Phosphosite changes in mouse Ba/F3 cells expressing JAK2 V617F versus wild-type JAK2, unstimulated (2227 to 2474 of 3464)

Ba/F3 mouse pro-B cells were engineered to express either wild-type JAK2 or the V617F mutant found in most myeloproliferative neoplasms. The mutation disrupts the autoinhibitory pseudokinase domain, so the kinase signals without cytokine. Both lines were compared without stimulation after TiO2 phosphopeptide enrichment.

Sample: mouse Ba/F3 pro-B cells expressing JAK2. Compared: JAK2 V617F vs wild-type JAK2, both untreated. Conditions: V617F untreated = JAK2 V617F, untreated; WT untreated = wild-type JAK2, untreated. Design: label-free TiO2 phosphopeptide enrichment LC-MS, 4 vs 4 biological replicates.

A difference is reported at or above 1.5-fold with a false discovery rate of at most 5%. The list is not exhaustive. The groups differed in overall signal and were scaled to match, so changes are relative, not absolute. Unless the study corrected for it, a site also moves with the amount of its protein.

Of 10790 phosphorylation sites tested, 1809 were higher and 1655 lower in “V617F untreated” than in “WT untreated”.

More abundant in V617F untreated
Gene	Residue	Accession	Protein name	Fold	q
Numa1	S1782	E9Q7G0	Nuclear mitotic apparatus protein 1	2.1-fold	0.04
Yipf6	S7	Q8BR70	Protein YIPF6	2.1-fold	0.001
Hdgf	T200	P51859	Hepatoma-derived growth factor	2.1-fold	0.005
Smarca4	T609	Q3TKT4	SWI/SNF-related matrix-associated actin-dependent regulator of chromatin subfamily A member 4	2.1-fold	0.02
Q922M7	T198	Q922M7	Ashwin	2.1-fold	0.009
Mki67	S226	E9PVX6	Proliferation marker protein Ki-67	2.1-fold	0.02
Asxl1	S201	P59598	Polycomb group protein ASXL1	2.1-fold	0.02
Svil	S632	Q8K4L3	Supervillin	2.1-fold	0.002
Dok3	S314	Q9QZK7	Docking protein 3	2.1-fold	0.04
Rad23b	S160	P54728	UV excision repair protein RAD23 homolog B	2.1-fold	0.005
Pacs1	T44	Q8K212	Phosphofurin acidic cluster sorting protein 1	2.1-fold	0.001
Smim13	S70	E9Q942	Small integral membrane protein 13	2.1-fold	0.002
Pcm1	S777	Q9R0L6	Pericentriolar material 1 protein	2.1-fold	0.008
Pcm1	S780	Q9R0L6	Pericentriolar material 1 protein	2.1-fold	0.008
Map2k7	S71	Q8CE90	Dual specificity mitogen-activated protein kinase kinase 7	2.1-fold	0.05
Phactr4	S503	Q501J7	Phosphatase and actin regulator 4	2.1-fold	0.003
Nup98	S1037	Q6PFD9	Nuclear pore complex protein Nup98-Nup96	2.1-fold	0.02
Cdca2	S758	Q14B71	Cell division cycle-associated protein 2	2.1-fold	0.01
Ccdc88c	S227	Q6VGS5	Protein Daple	2.1-fold	0.02
Lrrfip1	S302	Q3UZ39	Leucine-rich repeat flightless-interacting protein 1	2.1-fold	0.01
Gab2	S211	Q9Z1S8	GRB2-associated-binding protein 2	2.1-fold	0.009
Mdc1	S977	Q5PSV9	Mediator of DNA damage checkpoint protein 1	2.1-fold	0.03
Hdgfl2	S393	Q3UMU9	Hepatoma-derived growth factor-related protein 2	2.1-fold	0.04
Cenpc	S158	P49452	Centromere protein C	2.1-fold	0.03
Rpl13	S106	P47963	Large ribosomal subunit protein eL13	2.1-fold	0.03
Psmd4	S256	O35226	26S proteasome non-ATPase regulatory subunit 4	2.1-fold	0.03
Mier3	S165	Q3UHF3	Mesoderm induction early response protein 3	2.1-fold	0.003
Resf1	S910	Q5DTW7	Retroelement silencing factor 1	2.1-fold	0.01
Nfkb1	S897	P25799	Nuclear factor NF-kappa-B p105 subunit	2.1-fold	0.0009
Tbc1d10b	S693	Q8BHL3	TBC1 domain family member 10B	2.1-fold	0.006
Atrx	S1223	Q61687	Transcriptional regulator ATRX	2.1-fold	0.003
Eif4a3	S12	Q91VC3	Eukaryotic initiation factor 4A-III	2.1-fold	0.03
Mcm9	S885	Q2KHI9	DNA helicase MCM9	2.1-fold	0.01
Mtf1	S5	Q07243	Metal regulatory transcription factor 1	2-fold	0.03
Spout1	S374	Q3UHX9	28S rRNA (uridine-N(3))-methyltransferase	2-fold	0.02
Lrrfip1	S501	Q3UZ39	Leucine-rich repeat flightless-interacting protein 1	2-fold	0.003
Rps6kb1	T444	Q8BSK8	Ribosomal protein S6 kinase beta-1	2-fold	0.02
Tmem115	T329	Q9WUH1	Transmembrane protein 115	2-fold	0.02
Fxr2	S534	Q9WVR4	Fragile X mental retardation syndrome-related protein 2	2-fold	0.02
Dnajc2	S47	P54103	DnaJ homolog subfamily C member 2	2-fold	0.0008
Pdhx	S163	Q8BKZ9	Pyruvate dehydrogenase protein X component, mitochondrial	2-fold	0.004
Pfkfb3	S453	V9GWY6		2-fold	0.01
Fxr2	S455	Q9WVR4	Fragile X mental retardation syndrome-related protein 2	2-fold	0.003
Ticam1	S347	Q80UF7	TIR domain-containing adapter molecule 1	2-fold	0.02
Adgrg1	S664	Q8K209	Adhesion G-protein coupled receptor G1	2-fold	0.05
Mdm1	S418	Q9D067	Nuclear protein MDM1	2-fold	0.01
H2-D1	S353	P14426	H-2 class I histocompatibility antigen, D-K alpha chain	2-fold	0.007
Bnip3l	S117	Q9Z2F7	BCL2/adenovirus E1B 19 kDa protein-interacting protein 3-like	2-fold	0.04
Abl2	S819	Q4JIM5	Tyrosine-protein kinase ABL2	2-fold	0.03
Gse1	S826	Q3U3C9	Genetic suppressor element 1	2-fold	0.003
Pds5a	S1194	Q6A026	Sister chromatid cohesion protein PDS5 homolog A	2-fold	0.01
Map7d1	S548	A2AJI0	MAP7 domain-containing protein 1	2-fold	0.04
Entr1	S241 and/or S245	A2AIW0	Endosome-associated-trafficking regulator 1	2-fold	0.01
Arhgap21	T1622 and/or S1624	Q6DFV3	Rho GTPase-activating protein 21	2-fold	0.007
Obi1	S312	Q8K2Y0	ORC ubiquitin ligase 1	2-fold	0.02
Rock1	S1102	P70335	Rho-associated protein kinase 1	2-fold	0.02
Nol9	S88	Q3TZX8	Polynucleotide 5'-hydroxyl-kinase NOL9	2-fold	0.03
Zcchc7	S117	B1AX39	Zinc finger CCHC domain-containing protein 7	2-fold	0.05
Mtor	S2478 and/or S2481	Q9JLN9	Serine/threonine-protein kinase mTOR	2-fold	0.04
Ubap2l	S487	Q80X50	Ubiquitin-associated protein 2-like	2-fold	0.0006
Cmtr1	S30	Q9DBC3	Cap-specific mRNA (nucleoside-2'-O-)-methyltransferase 1	2-fold	0.02
Gse1	S828	Q3U3C9	Genetic suppressor element 1	2-fold	0.003
Cog5	S166	Q8C0L8	Conserved oligomeric Golgi complex subunit 5	2-fold	0.006
Utp14b	S554	Q6EJB6	U3 small nucleolar RNA-associated protein 14 homolog B	2-fold	0.02
Pxn	S322	Q8VI36	Paxillin	2-fold	0.003
Ralgapb	S359	Q8BQZ4	Ral GTPase-activating protein subunit beta	2-fold	0.0005
Dok3	S308	Q9QZK7	Docking protein 3	2-fold	0.002
Sphkap	S345	Q6NSW3	A-kinase anchor protein SPHKAP	2-fold	0.005
Arfgef2	S1520	A2A5R2	Brefeldin A-inhibited guanine nucleotide-exchange protein 2	2-fold	0.03
Tnk2	T618 and/or S622	O54967	Activated CDC42 kinase 1	2-fold	0.02
Brwd3	S883 and/or S884 and/or S885	A2AHJ4	Bromodomain and WD repeat-containing protein 3	2-fold	0.002
Ddx39b	T172	Q9Z1N5	Spliceosome RNA helicase Ddx39b	2-fold	0.03
Ybx1	S2	P62960	Y-box-binding protein 1	2-fold	0.004
Mis18bp1	S635 and/or S638	Q80WQ8	Mis18-binding protein 1	2-fold	0.02
Scrib	S503	Q80U72	Protein scribble homolog	2-fold	0.007
Senp6	S344	Q6P7W0	Sentrin-specific protease 6	2-fold	0.02
Inpp5d	T964	Q9ES52	Phosphatidylinositol 3,4,5-trisphosphate 5-phosphatase 1	2-fold	0.001
Smarca4	S1597	Q3TKT4	SWI/SNF-related matrix-associated actin-dependent regulator of chromatin subfamily A member 4	2-fold	0.006
Arfgef2	S1518	A2A5R2	Brefeldin A-inhibited guanine nucleotide-exchange protein 2	2-fold	0.003
Rreb1	S1138	Q3UH06	Ras-responsive element-binding protein 1	2-fold	0.008
Jarid2	S78	Q62315	Protein Jumonji	2-fold	0.02
Pih1d1	S16	Q9CQJ2	PIH1 domain-containing protein 1	2-fold	0.02
Ccdc93	S305	Q7TQK5	Coiled-coil domain-containing protein 93	2-fold	0.002
Pcf11	S510	G3X9Z4	Pre-mRNA cleavage complex 2 protein Pcf11	2-fold	0.002
Cnksr3	S383	Q8BMA3	Connector enhancer of kinase suppressor of ras 3	2-fold	0.03
Add2	S692 and/or S696	Q9QYB8	Beta-adducin	2-fold	0.005
Mdc1	S732	Q5PSV9	Mediator of DNA damage checkpoint protein 1	2-fold	0.004
Cep170	S920	Q6A065	Centrosomal protein of 170 kDa	2-fold	0.05
Mpp1	S243	P70290	55 kDa erythrocyte membrane protein	2-fold	0.01
Clip1	S203	Q922J3	CAP-Gly domain-containing linker protein 1	2-fold	0.05
Morc2a	S854	Q69ZX6	ATPase MORC2A	2-fold	0.04
Por	S268	P37040	NADPH--cytochrome P450 reductase	2-fold	0.03
Utp18	S118	Q5SSI6	U3 small nucleolar RNA-associated protein 18 homolog	2-fold	0.003
Lcp1	S5	Q61233	Plastin-2	2-fold	0.01
Nup133	S498	Q8R0G9	Nuclear pore complex protein Nup133	2-fold	0.04
Rcc1	S104	Q8VE37	Regulator of chromosome condensation	2-fold	0.01
H1-4	T18	P43274	Histone H1.4	2-fold	0.001
Leo1	S198	Q5XJE5	RNA polymerase-associated protein LEO1	2-fold	0.009
Unc119	S37	Q9Z2R6	Protein unc-119 homolog A	2-fold	0.004
Tnip1	S279	Q9WUU8	TNFAIP3-interacting protein 1	2-fold	0.01
Taf1	S1173	Q80UV9	Transcription initiation factor TFIID subunit 1	2-fold	0.002
Ivns1abp	S322	Q920Q8	Influenza virus NS1A-binding protein homolog	2-fold	0.01
Phactr4	S351	Q501J7	Phosphatase and actin regulator 4	2-fold	0.03
Ankrd44	S983	B2RXR6	Serine/threonine-protein phosphatase 6 regulatory ankyrin repeat subunit B	2-fold	0.02
Huwe1	S1077	Q7TMY8	E3 ubiquitin-protein ligase HUWE1	2-fold	0.05
Stxbp5	S693	Q8K400	Syntaxin-binding protein 5	2-fold	0.007
Hnrnpk	S121	P61979	Heterogeneous nuclear ribonucleoprotein K	2-fold	0.03
Epb4.1	S154	A2A842	Protein 4.1	2-fold	0.02
Pcm1	T1847	Q9R0L6	Pericentriolar material 1 protein	2-fold	0.007
Nktr	S244	P30415	NK-tumor recognition protein	2-fold	0.006
Stk10	S513	O55098	Serine/threonine-protein kinase 10	2-fold	0.04
Txndc2	S236	Q6P902	Thioredoxin domain-containing protein 2	1.9-fold	0.01
Eif2s2	S105	Q99L45	Eukaryotic translation initiation factor 2 subunit 2	1.9-fold	0.002
Msh6	S285	P54276	DNA mismatch repair protein Msh6	1.9-fold	0.005
Mff	S131	Q6PCP5	Mitochondrial fission factor	1.9-fold	0.007
Cep152	S1587	A2AUM9	Centrosomal protein of 152 kDa	1.9-fold	0.003
Tcof1	T860	O08784	Treacle protein	1.9-fold	0.007
Kat8	T45	Q9D1P2	Histone acetyltransferase KAT8	1.9-fold	0.02
Pan2	S1188	Q8BGF7	PAN2-PAN3 deadenylation complex catalytic subunit Pan2	1.9-fold	0.006
Brca1	S710	P48754	Breast cancer type 1 susceptibility protein homolog	1.9-fold	0.005
Map3k1	S518	P53349	Mitogen-activated protein kinase kinase kinase 1	1.9-fold	0.009
Ice1	S1582	E9Q286	Little elongation complex subunit 1	1.9-fold	0.002
Map1b	S1251	P14873	Microtubule-associated protein 1B	1.9-fold	0.02
Ctdspl2	S134	Q8BG15	CTD small phosphatase-like protein 2	1.9-fold	0.004

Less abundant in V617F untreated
Gene name	Site	Accession	Name	Fold	q
Zdhhc5	S380	Q8VDZ4	Palmitoyltransferase ZDHHC5	2.1-fold	0.02
Dhx8	S248	A2A4P0	ATP-dependent RNA helicase DHX8	2.1-fold	0.001
Atxn3	S273	Q9CVD2	Ataxin-3	2.1-fold	0.001
Birc6	S584	O88738	Dual E2 ubiquitin-conjugating enzyme/E3 ubiquitin-protein ligase BIRC6	2.1-fold	0.005
Ap1m1	T152 and/or T154	P35585	AP-1 complex subunit mu-1	2.1-fold	0.002
Mrgbp	S191	Q9DAT2	MRG/MORF4L-binding protein	2.1-fold	0.0009
Safb	S24	D3YXK2	Scaffold attachment factor B1	2.1-fold	0.02
Prp4k	S437	Q61136	Serine/threonine-protein kinase PRP4 homolog	2.1-fold	0.005
Stk4	S410	Q9JI11	Serine/threonine-protein kinase 4	2.1-fold	0.004
Atxn2l	S337	Q7TQH0	Ataxin-2-like protein	2.1-fold	0.004
Set	S7	Q9EQU5	Protein SET	2.1-fold	0.006
Rbl2	T414	Q64700	Retinoblastoma-like protein 2	2.1-fold	0.008
Ubn1	S493	Q4G0F8	Ubinuclein-1	2.1-fold	0.003
Prrc2a	S1220	Q7TSC1	Protein PRRC2A	2.1-fold	0.04
Ncoa2	S699	Q61026	Nuclear receptor coactivator 2	2.1-fold	0.01
Samsn1	S97	P57725	SAM domain-containing protein SAMSN-1	2.1-fold	0.0005
Baz2a	S1174	Q91YE5	Bromodomain adjacent to zinc finger domain protein 2A	2.1-fold	0.008
Arhgap27	S632	A2AB59	Rho GTPase-activating protein 27	2.1-fold	0.03
Fhod1	S514	Q6P9Q4	FH1/FH2 domain-containing protein 1	2.1-fold	0.02
Kdm5a	S223	Q3UXZ9	Lysine-specific demethylase 5A	2.1-fold	0.03
Palm	S116	Q9Z0P4	Paralemmin-1	2.1-fold	0.001
Pdzd8	S532	B9EJ80	PDZ domain-containing protein 8	2.1-fold	0.005
Lat	S87	O54957	Linker for activation of T-cells family member 1	2.1-fold	0.01
Cd84	S260	Q18PI6	SLAM family member 5	2.1-fold	0.03
Srsf2	S26	Q62093	Serine/arginine-rich splicing factor 2	2.1-fold	0.002
Zmynd8	S461	Q3UH28	Zinc finger, MYND-type containing 8	2.1-fold	0.004
Znf263	S312	Q8CF60	Zinc finger protein 263	2.1-fold	0.007
Ramac	S5	Q9CQY2	RNA guanine-N7 methyltransferase activating subunit	2.1-fold	0.04
Tjp2	S147	Q9Z0U1	Tight junction protein 2	2.1-fold	0.01
Pak4	S181	Q8BTW9	Serine/threonine-protein kinase PAK 4	2.1-fold	0.03
Iscu	S21	Q9D7P6	Iron-sulfur cluster assembly enzyme ISCU	2.1-fold	0.001
Arhgap6	S365	O54834	Rho GTPase-activating protein 6	2.1-fold	0.005
Mycbp2	S2889	Q7TPH6	E3 ubiquitin-protein ligase MYCBP2	2.1-fold	0.02
Rps8	S160	P62242	Small ribosomal subunit protein eS8	2.1-fold	0.02
Leo1	S631	Q5XJE5	RNA polymerase-associated protein LEO1	2.1-fold	0.005
Ttc7a	S679	Q8BGB2	Tetratricopeptide repeat protein 7A	2.1-fold	0.01
Aak1	T672	Q3UHJ0	AP2-associated protein kinase 1	2-fold	0.01
Casc3	S263	Q8K3W3	Protein CASC3	2-fold	0.0009
Eml3	S177	Q8VC03	Echinoderm microtubule-associated protein-like 3	2-fold	0.002
Ofd1	S791	Q80Z25	Centriole and centriolar satellite protein OFD1	2-fold	0.002
Cers5	S407	Q9D6K9	Ceramide synthase 5	2-fold	0.02
Tada3	S298	Q8R0L9	Transcriptional adapter 3	2-fold	0.01
Rpap3	S429	Q9D706	RNA polymerase II-associated protein 3	2-fold	0.006
Fcho2	S403	Q3UQN2	F-BAR domain only protein 2	2-fold	0.001
Osbpl3	S250	Q9DBS9	Oxysterol-binding protein	2-fold	0.007
Ube2o	S833	Q6ZPJ3	(E3-independent) E2 ubiquitin-conjugating enzyme UBE2O	2-fold	0.005
Denr	S73	Q9CQJ6	Density-regulated protein	2-fold	0.008
Cdk12	S422	Q14AX6	Cyclin-dependent kinase 12	2-fold	0.01
Znf219	S688	Q6IQX8	Zinc finger protein 219	2-fold	0.001
Tcf20	S612	Q9EPQ8	Transcription factor 20	2-fold	0.002
Ints3	S993	Q7TPD0	Integrator complex subunit 3	2-fold	0.002
Eef2k	S73	O08796	Eukaryotic elongation factor 2 kinase	2-fold	0.004
Micall1	S496	Q8BGT6	MICAL-like protein 1	2-fold	0.02
Hbp1	S135	Q8R316	HMG box-containing protein 1	2-fold	0.01
Gnl2	S504	Q99LH1	Nucleolar GTP-binding protein 2	2-fold	0.05
Klc4	S590	Q9DBS5	Kinesin light chain 4	2-fold	0.002
Thumpd2	S172	Q9CZB3	U6 snRNA (guanine-N(2))-methyltransferase THUMPD2	2-fold	0.006
Srrm2	T1428	Q8BTI8	Serine/arginine repetitive matrix protein 2	2-fold	0.0007
Rrad	S301	O88667	GTP-binding protein RAD	2-fold	0.003
Mef2d	S251	Q63943	Myocyte-specific enhancer factor 2D	2-fold	0.003
Ptpn21	S676	Q62136	Protein-tyrosine-phosphatase	2-fold	0.03
Cds2	S20	Q99L43	Phosphatidate cytidylyltransferase 2	2-fold	0.009
Golgb1	S1751	E9QAH1	Golgin B1	2-fold	0.002
Srrm2	S1360	Q8BTI8	Serine/arginine repetitive matrix protein 2	2-fold	0.001
Pnisr	S726	A2AJT4	Arginine/serine-rich protein PNISR	2-fold	0.002
Champ1	S309	Q8K327	Chromosome alignment-maintaining phosphoprotein 1	2-fold	0.02
Rbl2	T1027 and/or S1031	Q64700	Retinoblastoma-like protein 2	2-fold	0.005
Pola1	S215	P33609	DNA polymerase alpha catalytic subunit	2-fold	0.003
Arid4a	S843	F8VPQ2	AT-rich interactive domain-containing protein 4A	2-fold	0.04
Uvrag	S508	Q8K245	UV radiation resistance-associated protein	2-fold	0.02
Plec	S4629	Q9QXS1	Plectin	2-fold	0.004
Tnrc6c	T776	Q3UHC0	Trinucleotide repeat-containing gene 6C protein	2-fold	0.007
Prp4k	S21	Q61136	Serine/threonine-protein kinase PRP4 homolog	2-fold	0.005
Med1	S1158	Q925J9	Mediator of RNA polymerase II transcription subunit 1	2-fold	0.006
Mki67	S373	E9PVX6	Proliferation marker protein Ki-67	2-fold	0.006
Marf1	S1706	Q8BJ34	Meiosis regulator and mRNA stability factor 1	2-fold	0.01
Rab44	S469	Q8CB87	Ras-related protein Rab-44	2-fold	0.01
Ube4b	S78	Q9ES00	Ubiquitin conjugation factor E4 B	2-fold	0.02
Aebp2	S364	Q9Z248	Zinc finger protein AEBP2	2-fold	0.02
Adam17	S794	Q9Z0F8	Disintegrin and metalloproteinase domain-containing protein 17	2-fold	0.01
Pml	S557	Q60953	Protein PML	2-fold	0.03
Synj1	S1175	Q8CHC4	Synaptojanin-1	2-fold	0.007
Fam83h	S915	Q148V8	Protein FAM83H	2-fold	0.001
Ints1	S104	Q6P4S8	Integrator complex subunit 1	2-fold	0.03
Srrm2	T1409	Q8BTI8	Serine/arginine repetitive matrix protein 2	2-fold	0.004
Wdr59	S564	Q8C0M0	GATOR2 complex protein WDR59	2-fold	0.004
Q3U6N9	S31	Q3U6N9	UPF0488 protein C8orf33 homolog	2-fold	0.008
Phldb1	S445	Q6PDH0	Pleckstrin homology-like domain family B member 1	2-fold	0.004
Nktr	S468	P30415	NK-tumor recognition protein	2-fold	0.03
F13a1	S2	Q8BH61	Coagulation factor XIII A chain	2-fold	0.003
Map1s	S462	Q8C052	Microtubule-associated protein 1S	2-fold	0.005
Pan3	T350	Q640Q5	PAN2-PAN3 deadenylation complex subunit Pan3	2-fold	0.004
Scamp3	S78	O35609	Secretory carrier-associated membrane protein 3	2-fold	0.004
Ssr3	S105	Q9DCF9	Translocon-associated protein subunit gamma	2-fold	0.004
Lmna	S407	P48678	Prelamin-A/C	2-fold	0.04
Map4k5	S335	Q8BPM2	Mitogen-activated protein kinase kinase kinase kinase 5	2-fold	0.02
Tmpo	S660	Q61033	Lamina-associated polypeptide 2, isoforms alpha/zeta	2-fold	0.03
Fancg	S2	Q9EQR6	Fanconi anemia group G protein homolog	2-fold	0.04
Osbpl3	S408	Q9DBS9	Oxysterol-binding protein	2-fold	0.02
Matr3	S598	Q8K310	Matrin-3	2-fold	0.0009
Scaf11	S821	E9PZM7	SR-related CTD-associated factor 11	2-fold	0.006
Smarcc2	S810	Q6PDG5	SWI/SNF complex subunit SMARCC2	2-fold	0.05
Arhgap6	S368	O54834	Rho GTPase-activating protein 6	2-fold	0.005
Tmx1	T277	Q8VBT0	Thioredoxin-related transmembrane protein 1	2-fold	0.003
Chmp1a	S182	Q921W0	Charged multivesicular body protein 1a	2-fold	0.005
Polr3c	S204	Q9D483	DNA-directed RNA polymerase III subunit RPC3	2-fold	0.01
Bnip3	S79	O55003	BCL2/adenovirus E1B 19 kDa protein-interacting protein 3	2-fold	0.008
Srsf3	S5	P84104	Serine/arginine-rich splicing factor 3	2-fold	0.02
Rprd2	T742	Q6NXI6	Regulation of nuclear pre-mRNA domain-containing protein 2	2-fold	0.003
Gata2	S182	O09100	Endothelial transcription factor GATA-2	2-fold	0.001
Nop58	S407	Q6DFW4	Nucleolar protein 58	2-fold	0.01
Slc12a6	S96	Q924N4	Solute carrier family 12 member 6	2-fold	0.02
Sptan1	S1029	P16546	Spectrin alpha chain, non-erythrocytic 1	2-fold	0.01
Gtf2f1	T437	Q3THK3	General transcription factor IIF subunit 1	2-fold	0.006
Myo9b	S1245	Q9QY06	Unconventional myosin-IXb	2-fold	0.04
Eif4g3	S164	Q80XI3	Eukaryotic translation initiation factor 4 gamma 3	2-fold	0.004
Hnrnpk	S284	P61979	Heterogeneous nuclear ribonucleoprotein K	2-fold	0.002
Mef2d	S180	Q63943	Myocyte-specific enhancer factor 2D	1.9-fold	0.006
Srsf6	S314	Q3TWW8	Serine/arginine-rich splicing factor 6	1.9-fold	0.002
Adrm1	S211	Q9JKV1	Proteasomal ubiquitin receptor ADRM1	1.9-fold	0.005
Srsf5	S245	O35326	Serine/arginine-rich splicing factor 5	1.9-fold	0.01
Eif4g3	T168	Q80XI3	Eukaryotic translation initiation factor 4 gamma 3	1.9-fold	0.003
Chd3	S1601	B1AR17	Chromodomain helicase DNA binding protein 3	1.9-fold	0.01
Dda1	S95	Q9D9Z5	DET1- and DDB1-associated protein 1	1.9-fold	0.01